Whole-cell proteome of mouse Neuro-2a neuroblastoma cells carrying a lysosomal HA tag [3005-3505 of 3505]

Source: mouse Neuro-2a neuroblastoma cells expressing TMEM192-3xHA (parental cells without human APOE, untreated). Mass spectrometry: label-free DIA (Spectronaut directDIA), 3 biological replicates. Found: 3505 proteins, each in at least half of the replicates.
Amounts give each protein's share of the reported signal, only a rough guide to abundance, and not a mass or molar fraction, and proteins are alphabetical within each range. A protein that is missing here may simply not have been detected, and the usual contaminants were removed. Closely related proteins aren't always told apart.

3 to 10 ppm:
Aars2 [Q14CH7]; Abcb8 [Q9CXJ4]; Acbd6 [Q9D061]; Acyp2 [P56375]; Agfg2 [Q80WC7]; Agpat5 [Q9D1E8]; Ak4 [Q9WUR9]; Aldh5a1 [Q8BWF0]; Aldh6a1 [Q9EQ20]; Alk [P97793]; Anapc4 [Q91W96]; Ank3 [G5E8K5]; Ankrd11 [E9Q4F7]; Ankrd46 [Q8BTZ5]; Ap1g1 [P22892]; Apeh [Q8R146]; Arfgap1 [Q9EPJ9]; Arfgef2 [A2A5R2]; Arid1b [E9Q4N7]; Armc8 [Q9DBR3]; Arsb [P50429]; Astn1 [Q61137]; Atf2 [P16951]; Atp1b1 [P14094]; Aurkb [O70126]; Bcas1 [Q80YN3]; Birc6 [O88738]; Brd1 [G5E8P1].
Bscl2 [Q9Z2E9]; Cask [O70589]; Cbx2 [P30658]; Cd47 [Q61735]; Cdca5 [Q9CPY3]; Cdk12 [Q14AX6]; Celf4 [Q7TSY6]; Ciao1 [Q99KN2]; Clasp2 [Q8BRT1]; Cmtr1 [Q9DBC3]; Cnot10 [Q8BH15]; Coa6 [Q8BGD8]; Coq5 [Q9CXI0]; Crabp1 [P62965]; Cttnbp2nl [Q99LJ0]; Ctu2 [Q3U308]; Dcaf7 [P61963]; Dcaf8 [Q8N7N5]; Dda1 [Q9D9Z5]; Dgki [D3YWQ0]; Dnajc17 [Q91WT4]; Dock4 [P59764]; Dpp7 [Q9ET22]; Dsn1 [Q9CYC5]; Edc3 [Q8K2D3]; Elf2 [Q9JHC9]; Elmo2 [Q8BHL5]; Ergic3 [Q9CQE7].
Erlec1 [Q8VEH8]; Evl [P70429]; Exoc8 [Q6PGF7]; Fam50a [Q9WV03]; Fam76b [Q80XP8]; Fam91a1 [Q3UVG3]; Fbln2 [P37889]; Fndc3a [Q8BX90]; Gale [Q8R059]; Gatc [Q8CBY0]; Gch1 [Q05915]; Gclc [P97494]; Gdap1 [O88741]; Gnpnat1 [Q9JK38]; Golga4 [Q91VW5]; Gpat4 [Q8K2C8]; Gpatch1 [Q9DBM1]; Gpatch8 [A2A6A1]; Gpc1 [Q9QZF2]; Gripap1 [Q8VD04]; Hdhd5 [Q91WM2]; Hmgcs1 [Q8JZK9]; Hspbp1 [Q99P31]; Idi1 [P58044]; Isca1 [Q9D924]; Iscu [Q9D7P6]; Isg20l2 [Q3U1G5]; Itm2b [O89051].
Itm2c [Q91VK4]; Itpr1 [P11881]; Kctd5 [Q8VC57]; Knop1 [Q9Z2Q2]; Krt18 [P05784]; Lancl1 [O89112]; Lonp2 [Q9DBN5]; Magi1 [Q6RHR9]; Maip1 [Q8BHE8]; Mcts2/Mcts1 [Q9CQ21]; Mdp1 [Q9D967]; Mecp2 [Q9Z2D6]; Mlycd [Q99J39]; Mob1b/Mob1a [Q8BPB0]; Mob4 [Q6PEB6]; Morc2a [Q69ZX6]; Mrpl57 [Q9CQF8]; Msto1 [Q2YDW2]; Mtfr1l [Q9CWE0]; Mtmr2 [Q9Z2D1]; Mtmr7 [Q9Z2C9]; Napa [Q9DB05]; Napb [P28663]; Ndc80 [Q9D0F1]; Nedd4 [P46935]; Nip7 [Q9CXK8]; Nipsnap3b [Q9CQE1]; Nom1 [Q3UFM5].
Npc1 [O35604]; Nrcam [Q810U4]; Nsdhl [Q9R1J0]; Ntpcr [Q9CQA9]; Nub1 [P54729]; Nudcd1 [Q6PIP5]; Nup188 [Q6ZQH8]; Obsl1 [D3YYU8]; Orc2 [Q60862]; Orc3 [Q9JK30]; Pacc1 [Q9D771]; Pcyox1l [Q8C7K6]; Pex13 [Q9D0K1]; Phf21b [Q8C966]; Pisd [Q8BSF4]; Pitpna [P53810]; Pold2 [O35654]; Pole4 [Q9CQ36]; Pop4 [Q9CR08]; Pou2f1 [P25425]; Ppil3 [Q9D6L8]; Ppp4c [P97470]; Prmt7 [Q922X9]; Psmg3 [Q9CZH3]; Ptcd1 [Q8C2E4]; Ptcd2 [Q8R3K3]; Pum1 [Q80U78]; Pus7 [Q91VU7].
Qki [Q9QYS9]; Rab23 [P35288]; Rab39b [Q8BHC1]; Rab8a [P55258]; Rabl6 [Q5U3K5]; Rbbp5 [Q8BX09]; Rdh13 [Q8CEE7]; Rif1 [Q6PR54]; Rnf114 [Q9ET26]; Sde2 [Q8K1J5]; Sec11c [Q9D8V7]; Selenoi [Q80TA1]; Shoc2 [O88520]; Slc7a6 [Q8BGK6]; Slu7 [Q8BHJ9]; Smarcad1 [Q04692]; Smarcd2 [Q99JR8]; Smn1 [P97801]; Snap47 [Q8R570]; Sncg [Q9Z0F7]; Snf8 [Q9CZ28]; Snip1 [Q8BIZ6]; Snrpe [P62305]; Snx4 [Q91YJ2]; Snx8 [Q8CFD4]; Sort1 [Q6PHU5]; Spen [Q62504]; Spns1 [Q8R0G7].
Srbd1 [Q497V5]; Srgap2 [Q91Z67]; Sri [Q6P069]; Srp19 [Q9D7A6]; Ss18 [Q62280]; Stag2 [O35638]; Sting1 [Q3TBT3]; Stk32a [Q8BGW6]; Suds3 [Q8BR65]; Sumf2 [Q8BPG6]; Tacc1 [Q6Y685]; Taf10 [Q8K0H5]; Taf6 [Q62311]; Tanc1 [Q0VGY8]; Tarbp2 [P97473]; Tcf4 [Q60722]; Tfeb [Q9R210]; Thoc7 [Q7TMY4]; Timm21 [Q8CCM6]; Tln2 [Q71LX4]; Tmem165 [P52875]; Tmem59 [Q9QY73]; Tollip [Q9QZ06]; Tpbgl [Q8C013]; Tpgs1 [Q99MS8]; Trim24 [Q64127]; Trim47 [Q8C0E3]; Trmt1l [A2RSY6].
Tuba8 [Q9JJZ2]; Txlng [Q8BHN1]; Ube2s [Q921J4]; Unc45a [Q99KD5]; Uri1 [Q3TLD5]; Usp30 [Q3UN04]; Usp47 [Q8BY87]; Vamp7 [P70280]; Vma12 [Q5SYH2]; Washc3 [Q9CR27]; Washc5 [Q8C2E7]; Wdr48 [Q8BH57]; Wipi1 [Q8R3E3]; Xpo7 [Q9EPK7]; Yeats4 [Q9CR11]; Yipf3 [Q3UDR8]; Yrdc [Q3U5F4]; Zbtb8os [Q505B7]; Zeb2 [Q9R0G7]; Zmym4 [A2A791]; Znf830 [Q8R1N0].

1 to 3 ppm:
Acot8 [P58137]; Acsl6 [Q91WC3]; Acss2 [Q9QXG4]; Aebp1 [Q640N1]; Aen [Q9CZI9]; Ampd3 [O08739]; Angel2 [Q8K1C0]; Ankrd10 [Q99LW0]; Ano6 [Q6P9J9]; Arfgap3 [Q9D8S3]; Arfgef3 [Q3UGY8]; Arvcf [P98203]; Ascc3 [E9PZJ8]; Aspscr1 [Q8VBT9]; Atf7 [Q8R0S1]; Atp2b4 [Q6Q477]; Bace2 [Q9JL18]; Bag4 [Q8CI61]; Baiap2 [Q8BKX1].
Bcr [Q6PAJ1]; Blm [O88700]; Bpnt2 [Q80V26]; Brca1 [P48754]; C1ql1 [O88992]; Ccdc117 [Q6PB51]; Ccnd1 [P25322]; Ccnk [O88874]; Ccnt1 [Q9QWV9]; Cd40 [P27512]; Cdc26 [Q99JP4]; Cdca2 [Q14B71]; Cdk7 [Q03147]; Cdkn2aipnl [Q9D211]; Cep55 [Q8BT07]; Chaf1a [Q9QWF0]; Chd1 [P40201]; Chd2 [E9PZM4]; Chid1 [Q922Q9].
Cit [P49025]; Ckmt1 [P30275]; Cks1b [P61025]; Clcn6 [O35454]; Clip1 [Q922J3]; Clip2 [Q9Z0H8]; Cnnm3 [Q32NY4]; Cnnm4 [Q69ZF7]; Cobll1 [Q3UMF0]; Cog1 [Q9Z160]; Cog7 [Q3UM29]; Commd9 [Q8K2Q0]; Coro2a [Q8C0P5]; Cpne3 [Q8BT60]; Ctdp1 [Q7TSG2]; Cul4a [Q3TCH7]; Cul7 [Q8VE73]; Cwc25 [Q9DBF7]; Cyp20a1 [Q8BKE6].
Dars2 [Q8BIP0]; Dhx8 [A2A4P0]; Dnaaf5 [B9EJR8]; Dnajc10 [Q9DC23]; Dnajc19 [Q9CQV7]; Dnajc21 [E9Q8D0]; Dph2 [Q9CR25]; Dppa4 [Q8CCG4]; Edem3 [Q2HXL6]; Eefsec [Q9JHW4]; Eif4e2 [Q8BMB3]; Ep300 [B2RWS6]; Ep400 [Q8CHI8]; Erbin [Q80TH2]; Exoc3 [Q6KAR6]; Faf1 [P54731]; Fam111a [Q9D2L9]; Fdft1 [P53798]; Fiz1 [Q9WTJ4].
Fkbp15 [Q6P9Q6]; Flii [Q9JJ28]; Flot2 [Q60634]; Gabarapl2 [P60521]; Galns [Q571E4]; Gatb [Q99JT1]; Gcc1 [Q9D4H2]; Golga1 [Q9CW79]; Grk6 [O70293]; Gsk3a [Q2NL51]; Gtf3c2 [Q8BL74]; Hdhd3 [Q9CYW4]; Hip1 [Q8VD75]; Hira [Q61666]; Hmgcr [Q01237]; Hmgn3 [Q9DCB1]; Hsd17b7 [O88736]; Igbp1 [Q61249]; Igf1r [Q60751].
Igfbp7 [Q61581]; Insr [P15208]; Ints14 [Q8R3P6]; Ints5 [Q8CHT3]; Ints6 [Q6PCM2]; Itgb3 [O54890]; Ivns1abp [Q920Q8]; Kdm3b [Q6ZPY7]; Khdc4 [Q3TCX3]; Kmt2a [P55200]; Krt8 [P11679]; Lamtor5 [Q9D1L9]; Lpcat3 [Q91V01]; Lpcat4 [Q6NVG1]; Lrif1 [Q8CDD9]; Luzp1 [Q8R4U7]; Mbd2 [Q9Z2E1]; Mcl1 [P97287]; Mcm10 [Q0VBD2].
Mcm3ap [Q9WUU9]; Men1 [O88559]; Mettl13 [Q91YR5]; Mettl15 [Q9DCL4]; Minpp1 [Q9Z2L6]; Mpdz [Q8VBX6]; Mphosph8 [Q3TYA6]; Mre11 [Q61216]; Nadk2 [Q8C5H8]; Ndufaf5 [A2APY7]; Ndufv3 [Q8BK30]; Nedd1 [P33215]; Nipbl [Q6KCD5]; Nosip [Q9D6T0]; Nptxr [Q99J85]; Npy [P57774]; Nrp1 [P97333]; Nrp2 [O35375]; Nrsn1 [P97799].
Nsg2 [P47759]; Numb [Q9QZS3]; Nup42 [Q8CIC2]; Osbpl6 [Q8BXR9]; P3h1 [Q3V1T4]; Pacs1 [Q8K212]; Pak4 [Q8BTW9]; Papola [Q61183]; Parvb [Q9ES46]; Pawr [Q925B0]; Pcdhga4 [Q91XY4]; Pcid2 [Q8BFV2]; Pgs1 [Q8BHF7]; Phf6 [Q9D4J7]; Phldb1 [Q6PDH0]; Pias1 [O88907]; Pinx1 [Q9CZX5]; Pip4k2b [Q80XI4]; Plaur [P35456].
Podxl [Q9R0M4]; Pola2 [P33611]; Pole [Q9WVF7]; Ppfia2 [Q8BSS9]; Ppil2 [Q9D787]; Ppp2r5a [Q6PD03]; Ppp6c [Q9CQR6]; Ppwd1 [Q8CEC6]; Prpf18 [Q8BM39]; Psme4 [Q5SSW2]; Ptpn12 [P35831]; Ptprn [Q60673]; Q5XFZ0 (UPF0711 protein C18orf21 homolog); Q6PIU9 (Uncharacterized protein FLJ45252 homolog); Q8R3Y5 (Uncharacterized protein C19orf47 homolog); Qtrt1 [Q9JMA2]; Rab3gap1 [Q80UJ7]; Ralb [Q9JIW9]; Rbmx2 [Q8R0F5].
Renbp [P82343]; Rfx1 [P48377]; Rims2 [Q9EQZ7]; Rnf214 [Q8BFU3]; Rnpep [Q8VCT3]; Rpl22l1 [Q9D7S7]; Rptor [Q8K4Q0]; Rrm2 [P11157]; Rtf2 [Q99K95]; Rundc3a [O08576]; Scaf1 [Q5U4C3]; Scfd2 [Q8BTY8]; Sfr1 [Q8BP27]; Shc1 [P98083]; Sirt1 [Q923E4]; Slc20a1 [Q61609]; Slc20a2 [Q80UP8]; Slc27a4 [Q91VE0]; Slc6a9 [P28571].
Slc7a3 [P70423]; Snx7 [Q9CY18]; Soat1 [Q61263]; Sp3 [O70494]; Spast [Q9QYY8]; Specc1l [Q2KN98]; Spg7 [Q3ULF4]; Spryd7 [Q3TFQ1]; Sqle [P52019]; Ssna1 [Q9JJ94]; Stag1 [Q9D3E6]; Stau2 [Q8CJ67]; Stx1a [O35526]; Swi5 [Q8K3D3]; Syne1 [Q6ZWR6]; Synm [Q70IV5]; Tax1bp1 [Q3UKC1]; Tbc1d5 [Q80XQ2]; Tcf20 [Q9EPQ8].
Tenm3 [Q9WTS6]; Tex30 [Q3TUU5]; Tfb2m [Q3TL26]; Tgfb2 [P27090]; Tigar [Q8BZA9]; Tmed1 [Q3V009]; Tmed5 [Q9CXE7]; Tmem131 [O70472]; Tmf1 [B9EKI3]; Tmtc3 [Q8BRH0]; Tp53bp2 [Q8CG79]; Trps1 [Q925H1]; Trrap [Q80YV3]; Ttc9c [Q810A3]; Tub [P50586]; Tut4 [B2RX14]; Ube2j1 [Q9JJZ4]; Ube3c [Q80U95]; Ubl7 [Q91W67].
Ubr7 [Q8BU04]; Unk [Q8BL48]; Uqcc2 [Q9CQY6]; Usp4 [P35123]; Vps16 [Q920Q4]; Vps37c [Q8R105]; Wac [Q924H7]; Wapl [Q65Z40]; Wbp2 [P97765]; Wdhd1 [P59328]; Wwc2 [Q6NXJ0]; Xrn1 [P97789]; Zc3h13 [E9Q784]; Zfp2 [P08043]; Znf346 [Q9R0B7]; Znf771 [Q8BJ90]; Znf787 [Q8BIF9].

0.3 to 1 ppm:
Acap2 [Q6ZQK5]; Aldh1a1 [P24549]; Ankrd28 [Q505D1]; Aurka [P97477]; Azi2 [Q9QYP6]; Calcoco1 [Q8CGU1]; Cemip2 [Q5FWI3]; Dcun1d1 [Q9QZ73]; Faim2 [Q8K097]; Gkap1 [Q9JMB0]; Gng8 [P63078]; Gnl1 [P36916]; Golga7 [Q91W53]; Gpx1 [P11352]; Inpp5f [Q8CDA1]; Islr [Q6GU68]; Kin [Q8K339]; Med1 [Q925J9]; Mpp2 [Q9WV34]; Myh7 [Q91Z83]; Nagpa [Q8BJ48]; Ndfip2 [Q91ZP6]; Nubp2 [Q9R061]; Osbpl10 [S4R1M9]; Piezo1 [E2JF22]; Pofut1 [Q91ZW2]; Rasa3 [Q60790]; Relch [Q148V7]; Rhob [P62746].
Rnf149 [Q3U2C5]; Slc18a2 [Q8BRU6]; Slc25a20 [Q9Z2Z6]; Slc4a8 [Q8JZR6]; Vezt [Q3ZK22].

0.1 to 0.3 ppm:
Bckdk [O55028]; Chd8 [Q09XV5]; Ctsl [P06797]; Mycbp2 [Q7TPH6].

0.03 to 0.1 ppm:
P2rx3 [Q3UR32].